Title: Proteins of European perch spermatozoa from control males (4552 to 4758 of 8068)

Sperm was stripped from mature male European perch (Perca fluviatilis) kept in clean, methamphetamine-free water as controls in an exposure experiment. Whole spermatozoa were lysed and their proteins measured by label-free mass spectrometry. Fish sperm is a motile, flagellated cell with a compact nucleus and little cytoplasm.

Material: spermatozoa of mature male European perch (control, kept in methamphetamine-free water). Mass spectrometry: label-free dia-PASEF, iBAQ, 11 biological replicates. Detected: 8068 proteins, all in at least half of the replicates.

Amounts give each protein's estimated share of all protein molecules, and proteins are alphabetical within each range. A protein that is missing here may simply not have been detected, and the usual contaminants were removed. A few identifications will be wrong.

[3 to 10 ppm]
- EPR50_G00002590 (aromatase)
- EPR50_G00002760 (WH2 domain-containing protein)
- EPR50_G00003370 (Protein ADP-ribosylarginine hydrolase-like protein 1)
- EPR50_G00008700 ([histone H4]-N-methyl-L-lysine20 N-methyltransferase KMT5B)
- EPR50_G00015570 (Ubinuclein middle domain-containing protein)
- EPR50_G00015710 (Ribose-phosphate pyrophosphokinase N-terminal domain-containing protein)
- EPR50_G00018190 (Dynamin-binding protein)
- EPR50_G00019590 (Regulator of G-protein signaling 12b)
- EPR50_G00020500 (Axin 2)
- EPR50_G00020520 (MACPF domain-containing protein)
- EPR50_G00025270 (Kinase)
- EPR50_G00032970 (WW domain-containing protein)
- EPR50_G00033220 (Ig-like domain-containing protein)
- EPR50_G00040070 (FAM212 domain-containing protein)
- EPR50_G00040450 (Endoplasmic reticulum lectin)
- EPR50_G00040720 (Tubulin monoglycylase TTLL3)
- EPR50_G00054080 (Calcineurin B homologous protein 3)
- EPR50_G00055060 (protein kinase C)
- EPR50_G00056030 (SSD domain-containing protein)
- EPR50_G00060860 (Coiled-coil domain-containing protein 105)
- EPR50_G00063170 (Ribosomal RNA small subunit methyltransferase NEP1)
- EPR50_G00065460 (Kinesin-like protein)
- EPR50_G00073150 (Uncharacterized protein)
- EPR50_G00073570 (FERM domain-containing protein)
- EPR50_G00073790 (Specifically androgen-regulated gene protein)
- EPR50_G00074560 (Non-specific serine/threonine protein kinase)
- EPR50_G00078990 (STAS domain-containing protein)
- EPR50_G00080620 (C2H2-type domain-containing protein)
- EPR50_G00087790 (Myosin motor domain-containing protein)
- EPR50_G00089450 (WASH1 WAHD domain-containing protein)
- EPR50_G00090020 (C2H2-type domain-containing protein)
- EPR50_G00097450 (Histone-lysine N-methyltransferase, H3 lysine-79 specific)
- EPR50_G00099740 (Large subunit GTPase 1 homolog)
- EPR50_G00101610 (Ubiquitin carboxyl-terminal hydrolase)
- EPR50_G00113170 (Trichohyalin-like)
- EPR50_G00114990 (RING finger protein 17)
- EPR50_G00115000 (Rho-GAP domain-containing protein)
- EPR50_G00116270 (Protein CMSS1)
- EPR50_G00121100 (HMG box domain-containing protein)
- EPR50_G00123370 (Ubiquitin-like domain-containing protein)
- EPR50_G00125960 (PPM-type phosphatase domain-containing protein)
- EPR50_G00126670 (C1q domain-containing protein)
- EPR50_G00129330 (MAGUK p55 subfamily member 7)
- EPR50_G00133700 (Ig-like domain-containing protein)
- EPR50_G00137330 (C2H2-type domain-containing protein)
- EPR50_G00137790 (Multidrug and toxin extrusion protein)
- EPR50_G00139590 (POU-specific domain-containing protein)
- EPR50_G00141570 (BRCA1-A complex subunit RAP80)
- EPR50_G00145890 (TFIIS N-terminal domain-containing protein)
- EPR50_G00148560 (Metadherin a)
- EPR50_G00149610 (DUF4683 domain-containing protein)
- EPR50_G00151020 (Zinc finger and BTB domain-containing protein 8B)
- EPR50_G00152990 (PH domain-containing protein)
- EPR50_G00155090 (Fibronectin type-III domain-containing protein)
- EPR50_G00155420 (E3 ubiquitin-protein ligase RBBP6)
- EPR50_G00157480 (Centriolar coiled-coil protein of 110 kDa)
- EPR50_G00157720 (Cyclin-F)
- EPR50_G00162740 (Protein kinase domain-containing protein)
- EPR50_G00165310 (Fibrinogen C-terminal domain-containing protein)
- EPR50_G00167260 (Phospholipid-transporting ATPase)
- EPR50_G00168360 (Uncharacterized protein)
- EPR50_G00170170 (Serine/threonine-protein phosphatase)
- EPR50_G00176070 (Cadherin domain-containing protein)
- EPR50_G00179540 (PKD domain-containing protein)
- EPR50_G00180230 (WAPL domain-containing protein)
- EPR50_G00182120 (Anaphase-promoting complex subunit 4-like WD40 domain-containing protein)
- EPR50_G00189840 (Exostosin GT47 domain-containing protein)
- EPR50_G00191120 (Centromere protein J C-terminal domain-containing protein)
- EPR50_G00192440 (ARID domain-containing protein)
- EPR50_G00194150 (RING-type domain-containing protein)
- EPR50_G00194200 (Tyrosine-protein kinase)
- EPR50_G00194700 (Ig-like domain-containing protein)
- EPR50_G00202210 (Photoreceptor cilium actin regulator)
- EPR50_G00207270 (DNA (cytosine-5-)-methyltransferase)
- EPR50_G00207700 (PDZ domain-containing protein)
- EPR50_G00213100 (SP-RING-type domain-containing protein)
- EPR50_G00215020 (MYND-type domain-containing protein)
- EPR50_G00215930 (USP domain-containing protein)
- EPR50_G00218170 (Ras-associating and dilute domain-containing protein)
- EPR50_G00220180 (C2H2-type domain-containing protein)
- EPR50_G00225160 (RRM domain-containing protein)
- EPR50_G00225580 (Collectin-12)
- EPR50_G00232690 (ABC transporter domain-containing protein)
- EPR50_G00235400 (Small monomeric GTPase)
- EPR50_G00244110 (CST complex subunit CTC1)
- KATNA1 (Katanin p60 ATPase-containing subunit A1)
- PFLUV_G00001180 (Delta-like protein)
- PFLUV_G00001490 (Vacuolar protein sorting-associated protein 54 C-terminal domain-containing protein)
- PFLUV_G00002690 (C2H2-type domain-containing protein)
- PFLUV_G00002750 (Collagen IV NC1 domain-containing protein)
- PFLUV_G00003540 (Transmembrane protease serine 6)
- PFLUV_G00004650 (Myosin motor domain-containing protein)
- PFLUV_G00007290 (UBC core domain-containing protein)
- PFLUV_G00011200 (Uncharacterized protein)
- PFLUV_G00011810 (Bestrophin homolog)
- PFLUV_G00015260 (B30.2/SPRY domain-containing protein)
- PFLUV_G00021810 (EGF-like domain-containing protein)
- PFLUV_G00022030 ([histone H3]-lysine(4) N-methyltransferase)
- PFLUV_G00022740 (Protein phosphatase 1 regulatory subunit 37)
- PFLUV_G00027590 (7-dehydrocholesterol reductase)
- PFLUV_G00030070 (Secretogranin-3)
- PFLUV_G00030480 (CCDC81 HU domain-containing protein)
- PFLUV_G00030630 (RING-type E3 ubiquitin transferase)
- PFLUV_G00033010 (Kinesin motor domain-containing protein)
- PFLUV_G00034480 (Photolyase/cryptochrome alpha/beta domain-containing protein)
- PFLUV_G00035420 (TAFH domain-containing protein)
- PFLUV_G00039720 (Vacuolar fusion protein MON1 homolog)
- PFLUV_G00040590 (TATA element modulatory factor 1 TATA binding domain-containing protein)
- PFLUV_G00040800 (Prickle-like protein 2)
- PFLUV_G00041100 (OCEL domain-containing protein)
- PFLUV_G00042910 (FHA domain-containing protein)
- PFLUV_G00043930 (Poly [ADP-ribose] polymerase)
- PFLUV_G00048180 (Ig-like domain-containing protein)
- PFLUV_G00053740 (Tyrosine-protein kinase)
- PFLUV_G00056510 (RAF proto-oncogene serine/threonine-protein kinase)
- PFLUV_G00066500 (PP1-binding domain-containing protein)
- PFLUV_G00066910 (IFT81 calponin homology domain-containing protein)
- PFLUV_G00072920 (IkappaB kinase)
- PFLUV_G00074430 (X-box-binding protein 1)
- PFLUV_G00074620 (Uncharacterized protein)
- PFLUV_G00075100 (Bone morphogenetic protein 3)
- PFLUV_G00075830 (Lysyl oxidase homolog)
- PFLUV_G00078520 (Oxidation resistance protein 1)
- PFLUV_G00086010 (C2H2-type domain-containing protein)
- PFLUV_G00086070 (Glutamate receptor)
- PFLUV_G00089050 (Lamin)
- PFLUV_G00090800 (Uncharacterized protein)
- PFLUV_G00092680 (IRS-type PTB domain-containing protein)
- PFLUV_G00097330 (C2 domain-containing protein)
- PFLUV_G00097790 (FERM domain-containing protein)
- PFLUV_G00098270 (Dual specificity mitogen-activated protein kinase kinase 1)
- PFLUV_G00099150 (Centrosomal protein 152)
- PFLUV_G00100770 (FA complementation group I)
- PFLUV_G00104470 (PH domain-containing protein)
- PFLUV_G00106310 (RNA uridylyltransferase)
- PFLUV_G00106570 (Major facilitator superfamily (MFS) profile domain-containing protein)
- PFLUV_G00108340 (TrmE-type G domain-containing protein)
- PFLUV_G00108730 (Phosphodiesterase)
- PFLUV_G00112720 (UDP-N-acetylglucosamine pyrophosphorylase 1)
- PFLUV_G00114490 (SUN domain-containing protein)
- PFLUV_G00116290 (SH3 domain-containing protein)
- PFLUV_G00116390 (Glutamate receptor)
- PFLUV_G00121440 (Iron-sulfur clusters transporter ABCB7, mitochondrial)
- PFLUV_G00121520 (Glucocorticoid receptor)
- PFLUV_G00121560 (Uncharacterized protein)
- PFLUV_G00123790 (SH2 domain-containing protein)
- PFLUV_G00126390 (Protein FAM198B)
- PFLUV_G00126960 (Phosphodiesterase)
- PFLUV_G00130990 (Proteasome subunit beta)
- PFLUV_G00132620 (Sushi domain-containing protein)
- PFLUV_G00135350 (Microtubule-associated protein RP/EB family member 2)
- PFLUV_G00135940 (Rho GTPase-activating protein 21)
- PFLUV_G00136510 (PDZ domain-containing protein)
- PFLUV_G00145040 (Zinc-finger domain-containing protein)
- PFLUV_G00153650 (FH1/FH2 domain-containing protein 3-like)
- PFLUV_G00153920 (Adhesion G protein-coupled receptor B2)
- PFLUV_G00157100 (UBA domain-containing protein)
- PFLUV_G00158960 (C-mannosyltransferase DPY19L4)
- PFLUV_G00164170 (RING-type domain-containing protein)
- PFLUV_G00165780 (K Homology domain-containing protein)
- PFLUV_G00168700 (Collagen IV NC1 domain-containing protein)
- PFLUV_G00169470 (FH2 domain-containing protein)
- PFLUV_G00173870 (E3 ubiquitin-protein ligase)
- PFLUV_G00174710 (Neuronal pentraxin 1 like)
- PFLUV_G00178100 (Cation-transporting ATPase)
- PFLUV_G00179150 (Actin interacting protein 3-like C-terminal domain-containing protein)
- PFLUV_G00180040 (SEA domain-containing protein)
- PFLUV_G00182530 (type I protein arginine methyltransferase)
- PFLUV_G00182610 (DUF4211 domain-containing protein)
- PFLUV_G00182950 (Membrane protein, palmitoylated 2a (MAGUK p55 subfamily member 2))
- PFLUV_G00188700 (Rabaptin coiled-coil domain-containing protein)
- PFLUV_G00191940 (Probable ATP-dependent RNA helicase DDX52)
- PFLUV_G00193350 (Uncharacterized protein)
- PFLUV_G00195370 (Activator of transcription and developmental regulator AUTS2 a)
- PFLUV_G00195470 (Uncharacterized protein)
- PFLUV_G00199530 (CBM21 domain-containing protein)
- PFLUV_G00200380 (Uncharacterized protein)
- PFLUV_G00200420 (Protein kinase domain-containing protein)
- PFLUV_G00202580 (BAT2 N-terminal domain-containing protein)
- PFLUV_G00203650 (Netrin g2b)
- PFLUV_G00203930 (Ras-GAP domain-containing protein)
- PFLUV_G00204340 (Tumor necrosis factor receptor superfamily, member a)
- PFLUV_G00210140 (Homeobox-containing protein 1)
- PFLUV_G00210560 (Fibronectin type-III domain-containing protein)
- PFLUV_G00211550 (WD repeat-containing protein 20)
- PFLUV_G00212910 (Zinc finger CCCH domain-containing protein 14)
- PFLUV_G00220450 (Contactin-associated protein-like 4)
- PFLUV_G00221480 (Mitogen-activated protein kinase kinase kinase)
- PFLUV_G00222010 (Family with sequence similarity 53 member B)
- PFLUV_G00222440 (Cadherin domain-containing protein)
- PFLUV_G00223400 (Ligand-dependent nuclear receptor corepressor-like protein)
- PFLUV_G00227910 (Vacuolar proton pump subunit B)
- PFLUV_G00228610 (KASH domain-containing protein)
- PFLUV_G00229320 (Dynein associated protein domain-containing protein)
- PFLUV_G00229480 (Transmembrane protein 87A)
- PFLUV_G00230310 (Atypical kinase COQ8A, mitochondrial)
- PFLUV_G00230600 (Coiled-coil domain-containing protein 170)
- PFLUV_G00236970 (D-glutamate cyclase-like C-terminal domain-containing protein)
- PFLUV_G00244020 (VWFA domain-containing protein)
- PFLUV_G00245710 (Disks large-associated protein 5)
- PFLUV_G00246760 (histone acetyltransferase)
- PFLUV_G00259620 (Tight junction-associated protein 1 domain-containing protein)
- PFLUV_G00265450 (RNA helicase)
- PFLUV_G00271260 (XK-related protein)
- PFLUV_G00276750 (W2 domain-containing protein)
- PFLUV_G00277100 (Formimidoyltransferase-cyclodeaminase)
- PFLUV_G00277820 (Ig-like domain-containing protein)